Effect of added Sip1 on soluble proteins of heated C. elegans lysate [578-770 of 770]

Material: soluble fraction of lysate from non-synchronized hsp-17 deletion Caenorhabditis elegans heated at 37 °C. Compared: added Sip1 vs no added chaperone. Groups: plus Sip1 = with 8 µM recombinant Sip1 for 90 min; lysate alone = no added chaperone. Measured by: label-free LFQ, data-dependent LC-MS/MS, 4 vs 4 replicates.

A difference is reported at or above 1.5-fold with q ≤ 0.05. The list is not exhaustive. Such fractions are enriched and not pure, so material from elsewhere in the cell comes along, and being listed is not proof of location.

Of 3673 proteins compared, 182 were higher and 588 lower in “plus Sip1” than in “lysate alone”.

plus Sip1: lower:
Gene name	Name	Factor	q
lys-4	LYSozyme	1.7-fold	0.0001
gss-1	Glutathione synthetase	1.7-fold	6e-05
mtr-4	mRNA transport homolog 4	1.7-fold	0.001
CELE_Y71H2AM.4	NADH dehydrogenase [ubiquinone] 1 subunit C2	1.7-fold	0.03
pck-2	Phosphoenolpyruvate carboxykinase (GTP)	1.7-fold	1e-05
math-33	Ubiquitin carboxyl-terminal hydrolase 7	1.7-fold	8e-05
imb-2	Importin N-terminal domain-containing protein	1.7-fold	0.01
CELE_F21C10.9	N-acetyltransferase domain-containing protein	1.7-fold	0.0002
arf-1	ADP-ribosylation factor 1-like 2	1.7-fold	0.0002
decr-1.1	Uncharacterized oxidoreductase F53C11.3	1.7-fold	0.0001
pat-3	Integrin beta pat-3	1.7-fold	0.03
tba-1	Tubulin alpha chain	1.7-fold	0.0003
dpy-11	Thioredoxin domain-containing protein	1.7-fold	0.004
CELE_R53.5	Peroxiredoxin-like 2A	1.7-fold	0.0002
CELE_F22B5.4	Mitochondrial cytochrome c oxidase subunit VIa	1.7-fold	0.0007
fgt-1	Facilitated glucose transporter protein 1	1.7-fold	0.0009
CELE_K07E3.4	Formyltetrahydrofolate synthetase	1.7-fold	3e-05
dyci-1	WD_REPEATS_REGION domain-containing protein	1.7-fold	0.0006
nuo-5	NADH-ubiquinone oxidoreductase 75 kDa subunit, mitochondrial	1.7-fold	4e-05
gly-4	Polypeptide N-acetylgalactosaminyltransferase 4	1.7-fold	0.01
snt-1	Synaptotagmin-1	1.7-fold	0.007
gst-29	Glutathione S-Transferase	1.7-fold	0.003
rpt-2	Probable 26S proteasome regulatory subunit 4	1.7-fold	3e-05
set-27	SET domain-containing protein	1.7-fold	0.005
acly-1	Probable ATP-citrate synthase	1.7-fold	5e-05
kgb-1	GLH-binding kinase 1	1.7-fold	0.0001
C25H3.9	Complex I-SGDH	1.7-fold	0.007
gstk-2	Glutathione s-transferase kappa 2	1.7-fold	0.0005
CELE_Y106G6H.8	Transmembrane protein 256 homolog	1.7-fold	0.003
syx-3	Putative syntaxin-3	1.7-fold	0.05
CELE_W01A11.1	Epoxide hydrolase	1.7-fold	0.002
acdh-10	Probable medium-chain specific acyl-CoA dehydrogenase 10, mitochondrial	1.7-fold	6e-05
C55A6.7	DeHydrogenases, Short chain	1.7-fold	0.01
CELE_Y57A10A.13	3'-5' exonuclease domain-containing protein	1.7-fold	0.02
C45E5.1	Glycerol-3-phosphate phosphatase	1.7-fold	0.0002
dhps-1	Deoxyhypusine synthase	1.7-fold	0.02
CELE_K08B12.3	Haloacid dehalogenase-like hydrolase domain-containing protein 2	1.7-fold	0.04
mlt-3	ANK_REP_REGION domain-containing protein	1.7-fold	0.04
ctg-2	CRAL/TRIO and GOLD domain containing	1.7-fold	0.002
asp-3	Aspartic protease 3	1.7-fold	0.0001
rfl-1	NEDD8-activating enzyme E1 catalytic subunit	1.7-fold	0.02
mthf-1	Probable methylenetetrahydrofolate reductase (NADPH)	1.7-fold	4e-05
rpt-6	26S proteasome regulatory subunit 8	1.6-fold	0.0001
rpt-4	Probable 26S proteasome regulatory subunit 10B	1.6-fold	4e-05
arx-4	Probable actin-related protein 2/3 complex subunit 2	1.6-fold	0.0003
gst-13	Glutathione S-Transferase	1.6-fold	0.03
rsks-1	Ribosomal protein S6 kinase beta	1.6-fold	0.0003
pod-2	Acetyl-CoA carboxylase	1.6-fold	5e-05
B0001.4	Probable uridine-cytidine kinase	1.6-fold	0.04
sar-1	Small COPII coat GTPase SAR1	1.6-fold	0.0002
fce-1	CAAX prenyl protease 1 homolog	1.6-fold	0.007
Y48A6B.9	Enoyl-[acyl-carrier-protein] reductase, mitochondrial	1.6-fold	0.008
egl-4	cGMP-dependent protein kinase egl-4	1.6-fold	0.0002
vha-15	Probable V-type proton ATPase subunit H 2	1.6-fold	9e-05
R107.2	ATP-dependent (S)-NAD(P)H-hydrate dehydratase	1.6-fold	0.002
swsn-6	SWI/SNF nucleosome remodeling complex component	1.6-fold	0.0004
CELE_Y38A10A.7	N-alpha-acetyltransferase 40	1.6-fold	0.02
C18E9.4	Complex I-B12	1.6-fold	0.002
bpnt-1	3(2), 5-BisPhosphate NucleoTidase 1 homolog	1.6-fold	0.0008
stdh-1	Putative steroid dehydrogenase 1	1.6-fold	0.0005
ucr-2.2	Ubiquinol-Cytochrome c oxidoReductase complex	1.6-fold	8e-05
F14E5.2	Golgi apparatus protein 1 homolog	1.6-fold	0.001
alh-7	Aldedh domain-containing protein	1.6-fold	4e-05
bckd-1b	Transket_pyr domain-containing protein	1.6-fold	0.0002
acs-5	Fatty Acid CoA Synthetase family	1.6-fold	0.0002
prmt-9	PRotein arginine MethylTransferase	1.6-fold	0.03
C06E1.9	Uncharacterized protein C06E1.9	1.6-fold	0.03
gbh-1	Probable gamma-butyrobetaine dioxygenase	1.6-fold	0.02
ZK1127.4	Protein BCCIP homolog	1.6-fold	0.03
ugt-41	Glucuronosyltransferase	1.6-fold	0.01
rab-18	Ras-related protein Rab-18	1.6-fold	0.01
eppl-1	Ethanolamine-phosphate phospho-lyase homolog 1	1.6-fold	0.0004
egl-45	Eukaryotic translation initiation factor 3 subunit A	1.6-fold	0.0001
npp-25	Transmembrane protein 33 homolog	1.6-fold	0.002
eif-3.C	Eukaryotic translation initiation factor 3 subunit C	1.6-fold	0.0002
xpb-1	General transcription and DNA repair factor IIH helicase subunit XPB	1.6-fold	0.009
CELE_T20B3.1	Carn_acyltransf domain-containing protein	1.6-fold	0.001
CELE_F42G10.1	Peptidase_M13 domain-containing protein	1.6-fold	0.04
snrp-200	U5 small nuclear ribonucleoprotein 200 kDa helicase	1.6-fold	0.0002
acs-4	Fatty Acid CoA Synthetase family	1.6-fold	0.0002
CELE_Y38F2AR.12	Hydantoinase_B domain-containing protein	1.6-fold	0.0003
prp-19	Pre-mRNA-processing factor 19	1.6-fold	0.0001
swd-2.2	WD_REPEATS_REGION domain-containing protein	1.6-fold	0.005
C08E8.4	DUF1768 domain-containing protein	1.6-fold	0.0003
fars-1	Phenylalanine--tRNA ligase	1.6-fold	0.0001
CELE_F58F9.3	Restriction endonuclease	1.6-fold	0.04
ethe-1	Lactamase_B domain-containing protein	1.6-fold	0.002
CELE_F21D5.1	Phosphoacetylglucosamine mutase	1.6-fold	0.0001
C31H5.6	BAAT/acyl-CoA thioester hydrolase protein	1.6-fold	0.01
csn-3	COP9 signalosome complex subunit 3	1.6-fold	0.003
acdh-3	Acyl CoA DeHydrogenase	1.6-fold	4e-05
eng-1	Glyco_hydro_85 domain-containing protein	1.6-fold	0.04
lntl-1	LIN-24 (Twenty-four) Like	1.6-fold	0.004
tba-4	Tubulin alpha chain	1.6-fold	0.0003
F25B5.6	Putative folylpolyglutamate synthase	1.6-fold	0.002
dhs-25	DeHydrogenases, Short chain	1.6-fold	0.0003
erfa-1	Eukaryotic peptide chain release factor subunit 1	1.6-fold	0.0007
acs-13	AMP-binding domain-containing protein	1.6-fold	0.004
coq-5	2-methoxy-6-polyprenyl-1,4-benzoquinol methylase, mitochondrial	1.6-fold	0.0008
CELE_F31D4.2	Sugar phosphate phosphatase	1.6-fold	0.009
ivd-1	Butyryl-CoA dehydrogenase	1.6-fold	0.0004
elo-1	Long chain fatty acid elongase 1	1.6-fold	0.005
C18B2.3	Uncharacterized protein	1.6-fold	0.0007
C48E7.1	Uncharacterized protein	1.6-fold	0.003
rpac-19	Probable DNA-directed RNA polymerases I and III subunit RPAC2	1.6-fold	0.02
klp-17	Kinesin like protein	1.6-fold	0.0004
lpd-9	LiPid Depleted	1.6-fold	0.01
ima-2	Importin subunit alpha-2	1.6-fold	0.002
CELE_F53F1.2	Aldo_ket_red domain-containing protein	1.6-fold	0.0002
CELE_W10C8.4	GST C-terminal domain-containing protein	1.6-fold	0.01
ptp-2	Tyrosine-protein phosphatase non-receptor type ptp-2	1.6-fold	0.01
men-1	Malic enzyme	1.6-fold	7e-05
ncx-3	Na/Ca eXchangers	1.6-fold	0.04
asg-2	Probable ATP synthase subunit g 2, mitochondrial	1.6-fold	0.0002
wars-1	Tryptophanyl-tRNA synthetase	1.6-fold	0.0004
C05C10.3	Probable succinyl-CoA:3-ketoacid coenzyme A transferase, mitochondrial	1.6-fold	0.0001
CELE_ZK550.3	Peptidase_M3 domain-containing protein	1.6-fold	0.003
ragc-1	RAs-related GTP binding protein C homolog	1.6-fold	0.02
nmt-1	Probable glycylpeptide N-tetradecanoyltransferase	1.6-fold	0.0002
chd-3	Chromodomain-helicase-DNA-binding protein 3 homolog	1.6-fold	0.03
ufd-2	Ubiquitin conjugation factor E4 ufd-2	1.6-fold	0.001
tpa-1	Protein kinase C-like 1	1.6-fold	0.006
ZK1307.1	Uncharacterized protein ZK1307.1	1.6-fold	0.0005
ech-2	Enoyl-CoA Hydratase	1.6-fold	0.002
let-767	Very-long-chain 3-oxooacyl-coA reductase let-767	1.6-fold	0.0005
cdc-42	Cell division control protein 42 homolog	1.6-fold	0.001
exos-1	Exosome complex component CSL4 homolog	1.6-fold	0.005
pat-4	Integrin-linked protein kinase homolog pat-4	1.6-fold	0.0007
C28H8.3	Uncharacterized helicase C28H8.3	1.6-fold	0.0002
sec-24.1	Yeast SEC homolog	1.6-fold	0.0003
CELE_Y59A8B.8	Gamma-soluble NSF attachment protein	1.6-fold	0.02
SRP54	Signal recognition particle 54 kDa protein	1.6-fold	0.002
gfat-1	Glutamine--fructose-6-phosphate transaminase (isomerizing)	1.6-fold	0.02
hda-1	Histone deacetylase 1	1.6-fold	0.0003
CELE_Y53G8B.2	Acyltransferase	1.6-fold	0.003
nuc-1	Deoxyribonuclease-2	1.6-fold	0.004
sago-1	Piwi-like protein	1.6-fold	0.006
acs-11	Fatty Acid CoA Synthetase family	1.5-fold	9e-05
acs-2	Fatty Acid CoA Synthetase family	1.5-fold	0.0002
pbs-6	Proteasome subunit beta type-1	1.5-fold	0.0007
sdha-2	Succinate dehydrogenase [ubiquinone] flavoprotein subunit, mitochondrial	1.5-fold	0.003
B0272.4	Uncharacterized protein B0272.4	1.5-fold	0.02
rpn-1	26S proteasome non-ATPase regulatory subunit 2	1.5-fold	0.0001
rskn-2	Putative ribosomal protein S6 kinase alpha-2	1.5-fold	0.0002
CELE_F40F4.7	N-acetyltransferase domain-containing protein	1.5-fold	0.009
CELE_Y10G11A.1	5-nucleotidase	1.5-fold	0.006
gst-24	Glutathione S-Transferase	1.5-fold	0.001
ash-2	Set1/Ash2 histone methyltransferase complex subunit ash-2	1.5-fold	0.03
CELE_F56A8.3	Disease resistance R13L4/SHOC-2-like LRR domain-containing protein	1.5-fold	0.0004
emc-2	ER membrane protein complex subunit 2	1.5-fold	0.05
tba-2	Tubulin alpha-2 chain	1.5-fold	0.0001
riok-3	Serine/threonine-protein kinase RIO3	1.5-fold	0.01
usip-1	U6 snRNA-specific terminal uridylyltransferase	1.5-fold	0.005
dnj-14	J domain-containing protein	1.5-fold	0.03
CELE_Y55F3BR.1	ATP-dependent RNA helicase DDX1	1.5-fold	0.01
CELE_H35B03.1	START domain-containing protein	1.5-fold	0.02
ech-1.2	Enoyl-CoA Hydratase	1.5-fold	5e-05
C01B10.11	DUF7596 domain-containing protein	1.5-fold	0.0009
mek-2	Dual specificity mitogen-activated protein kinase kinase mek-2	1.5-fold	0.0009
CELE_F57F5.1	Pept_C1 domain-containing protein	1.5-fold	0.0006
CELE_Y11D7A.10	Transposase	1.5-fold	0.01
pas-6	Proteasome subunit alpha type-1	1.5-fold	8e-05
rps-29	40S ribosomal protein S29	1.5-fold	0.002
C16A3.5	Complex I-B22	1.5-fold	0.002
sec-22	Yeast SEC homolog	1.5-fold	0.01
pcyt-1	Putative choline-phosphate cytidylyltransferase	1.5-fold	0.002
ril-1	RNAi-Induced Longevity	1.5-fold	0.0002
dhs-3	Protein dhs-3	1.5-fold	0.0002
gale-1	UDP-glucose 4-epimerase	1.5-fold	0.0003
acdh-11	Acyl-CoA dehydrogenase family member 11	1.5-fold	0.0003
nmy-1	Non-muscle MYosin	1.5-fold	0.004
ltah-1.1	Aminopeptidase ltah-1.1	1.5-fold	0.001
CELE_F20D6.11	Rieske domain-containing protein	1.5-fold	0.0003
mct-3	MFS domain-containing protein	1.5-fold	0.004
pdpr-1	Pyruvate Dehydrogenase Phosphatase Regulatory subunit	1.5-fold	0.01
mop-25.1	MO25 (MOuse embryo scaffolding Protein) homolog	1.5-fold	0.0006
dhs-30	DeHydrogenases, Short chain	1.5-fold	0.003
nars-1	Asparagine--tRNA ligase, cytoplasmic	1.5-fold	0.0001
CELE_H34C03.2	Ubiquitin carboxyl-terminal hydrolase	1.5-fold	0.0005
mpst-1	Putative thiosulfate sulfurtransferase mpst-1	1.5-fold	0.0006
nol-58	Nop domain-containing protein	1.5-fold	0.0001
eel-1	HECT-type E3 ubiquitin transferase	1.5-fold	0.0005
top-2	DNA topoisomerase 2 top-2	1.5-fold	0.001
rpb-7	DNA-directed RNA polymerase II subunit RPB7	1.5-fold	0.02
snfc-5	SNF chromatin remodeling Complex component	1.5-fold	0.004
CELE_T16G1.4	CHK domain-containing protein	1.5-fold	0.03
ldh-1	L-lactate dehydrogenase	1.5-fold	0.0002
cyk-3	Ubiquitin carboxyl-terminal hydrolase cyk-3	1.5-fold	0.03
CELE_ZK809.3	Complex I-B17	1.5-fold	0.002
R151.8A	R151.8A protein	1.5-fold	0.004
rae-1	mRNA export factor rae-1	1.5-fold	0.001
vpr-1	Major sperm protein	1.5-fold	0.007
rpn-2	26S proteasome non-ATPase regulatory subunit 1	1.5-fold	0.0001